# Ferrochelatase (HEM15), Candida albicans

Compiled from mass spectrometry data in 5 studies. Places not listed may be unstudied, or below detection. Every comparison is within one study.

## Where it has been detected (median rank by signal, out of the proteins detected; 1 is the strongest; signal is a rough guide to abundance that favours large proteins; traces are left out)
  cultured cells	no. 900 of 3600 (3 studies, 100 to 1200)
  bone marrow-derived macrophages (Mus musculus with Candida albicans)	no. 2700 of 9300 (1 study)

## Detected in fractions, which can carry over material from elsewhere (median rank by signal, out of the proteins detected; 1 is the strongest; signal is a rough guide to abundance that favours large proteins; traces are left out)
  cultured cells, mitochondria	no. 140 of 2000 (1 study)